elavl1, ELAV-like protein in Danio rerio

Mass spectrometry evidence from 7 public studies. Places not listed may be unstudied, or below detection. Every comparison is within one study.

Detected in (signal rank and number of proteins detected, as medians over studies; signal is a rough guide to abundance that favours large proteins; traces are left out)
  larva: rank 240 of 3700 (2 studies, 160 to 320)
  endothelial cells: rank 190 of 2000 (1 study)
  larval trunk: rank 460 of 5700 (1 study)
  atrium: rank 680 of 5300 (1 study)
  ventricle: rank 760 of 5000 (1 study)
  liver: rank 860 of 5200 (1 study)
  heart: rank 770 of 1200 (1 study)